# Quinone oxidoreductase-like protein (LOC100284837) in Zea mays

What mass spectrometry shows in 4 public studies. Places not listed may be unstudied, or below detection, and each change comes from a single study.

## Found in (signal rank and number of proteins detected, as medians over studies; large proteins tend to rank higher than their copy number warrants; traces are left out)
* leaf: #310 of 1500 (2 studies, 300 to 320)
* leaf (Zea mays with Bipolaris maydis): #330 of 680 (1 study)

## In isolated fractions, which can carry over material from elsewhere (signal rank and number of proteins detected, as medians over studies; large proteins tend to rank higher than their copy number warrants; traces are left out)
* leaf, depleted of abundant proteins: #220 of 2100 (1 study)

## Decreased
* RuBisCO-depleted leaf extracts of maize inbred B73 | drought (10 days) vs well-watered, in inbred B73 | 2.2x (n=3)